**Proteins co-immunoprecipitated with endogenous HUWE1 versus control IgG in parental human HCT116 colon cancer cells**

HUWE1 is a very large HECT-domain E3 ubiquitin ligase. It transfers ubiquitin to its substrates through a catalytic cysteine near its C-terminus. Here endogenous HUWE1 was immunoprecipitated from unmodified HCT116 colorectal carcinoma cells, and the co-purifying proteins were compared by isobaric-tag mass spectrometry with those captured by a non-specific control IgG. Proteins enriched over IgG are candidate HUWE1 binding partners.

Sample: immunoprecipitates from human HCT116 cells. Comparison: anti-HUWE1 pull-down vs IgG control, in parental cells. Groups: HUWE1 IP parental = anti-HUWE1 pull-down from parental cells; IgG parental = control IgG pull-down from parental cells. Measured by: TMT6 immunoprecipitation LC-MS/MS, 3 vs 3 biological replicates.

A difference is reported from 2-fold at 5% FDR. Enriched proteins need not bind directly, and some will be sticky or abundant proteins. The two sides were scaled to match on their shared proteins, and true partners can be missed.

Of 438 proteins tested, 33 were enriched.

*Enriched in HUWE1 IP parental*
- RPS27A/UBC Ubiquitin-ribosomal protein eS31 fusion protein; 5.5x, 3/3 agree
- TLE3 Transducin-like enhancer protein 3; 5x, 2/2 agree
- OGDH 2-oxoglutarate dehydrogenase complex component E1; 4.9x, 3/3 agree
- NME7 Nucleoside diphosphate kinase homolog 7; 4.9x, 3/3 agree
- ZC3H4 Zinc finger CCCH domain-containing protein 4; 4.4x, 3/3 agree
- TUBGCP2 Gamma-tubulin complex component 2; 4.3x, 3/3 agree
- DLST Dihydrolipoyllysine-residue succinyltransferase component of 2-oxoglutarate dehydrogenase complex, mitochondrial; 4.2x, 3/3 agree
- PDHB Pyruvate dehydrogenase E1 component subunit beta, mitochondrial; 4.2x, 3/3 agree
- WRNIP1 ATPase WRNIP1; 4.2x, 3/3 agree
- PDHA1 Pyruvate dehydrogenase E1 component subunit alpha, somatic form, mitochondrial; 4.1x, 3/3 agree
- PDHX Pyruvate dehydrogenase protein X component, mitochondrial; 4.1x, 3/3 agree
- DBT Lipoamide acyltransferase component of branched-chain alpha-keto acid dehydrogenase complex, mitochondrial; 4x, 3/3 agree
- WDR37 WD repeat-containing protein 37; 4x, 3/3 agree
- HUWE1 E3 ubiquitin-protein ligase HUWE1; 4x, 3/3 agree
- DLAT Dihydrolipoyllysine-residue acetyltransferase component of pyruvate dehydrogenase complex, mitochondrial; 4x, 3/3 agree
- SPAG9 C-Jun-amino-terminal kinase-interacting protein 4; 4x, 3/3 agree
- TP53 Cellular tumor antigen p53; 3.7x, 3/3 agree
- CNN2 Calponin-2; 3.5x, 3/3 agree
- RNF213 E3 ubiquitin-protein ligase RNF213; 3.5x, 3/3 agree
- TLE1/TLE4 Transducin-like enhancer protein 1; 3.4x, 3/3 agree
- DLD Dihydrolipoyl dehydrogenase, mitochondrial; 3.4x, 3/3 agree
- TUBGCP5 Gamma-tubulin complex component 5; 3.2x, 3/3 agree
- TUBGCP3 Gamma-tubulin complex component 3; 2.8x, 3/3 agree
- PABPN1/BCL2L2 Polyadenylate-binding protein 2; 2.6x, 3/3 agree
- PUM2 Pumilio homolog 2; 2.5x, 3/3 agree
- OGFR Opioid growth factor receptor; 2.4x, 3/3 agree
- TUBGCP6 Gamma-tubulin complex component 6; 2.3x, 3/3 agree
- POLDIP2 Polymerase delta-interacting protein 2; 2.3x, 3/3 agree
- KGD4 Alpha-ketoglutarate dehydrogenase component 4; 2.3x, 3/3 agree
- OGDHL 2-oxoglutarate dehydrogenase-like, mitochondrial; 2.2x, 3/3 agree
- PCYT2 Ethanolamine-phosphate cytidylyltransferase; 2.2x, 3/3 agree
- WDR82 WD repeat-containing protein 82; 2.1x, 3/3 agree
- MZT2B/MZT2A Mitotic-spindle organizing protein 2B; 2x, 3/3 agree

The enriched proteins include the ATPase WRNIP1 and p53, a known HUWE1 substrate. Also enriched are the E1, E2 and E3 subunits of the pyruvate and 2-oxoglutarate dehydrogenase complexes, together with DBT of the branched-chain ketoacid dehydrogenase. Several gamma-tubulin ring complex components (TUBGCP2, 3, 5 and 6) and the TLE corepressors are also enriched, along with ubiquitin, which HUWE1 transfers to its substrates.